== Glycos_transf_1 domain-containing protein (SAOUHSC_00548) in Staphylococcus aureus [Q2G0L2] ==

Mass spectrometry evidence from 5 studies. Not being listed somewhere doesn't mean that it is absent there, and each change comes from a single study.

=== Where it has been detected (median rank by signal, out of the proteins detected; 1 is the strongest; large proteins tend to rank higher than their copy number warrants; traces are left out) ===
cultured cells: rank 740 of 1600 (4 studies, 700 to 1000)

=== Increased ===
A549 cell infection environment vs TSB medium — ciprofloxacin-resistant Staphylococcus aureus (strain NCTC 8325 background) — 1.6x (n=3)
A549 cell infection environment vs TSB medium — ciprofloxacin-sensitive Staphylococcus aureus (strain NCTC 8325 background) — 1.7x (n=3)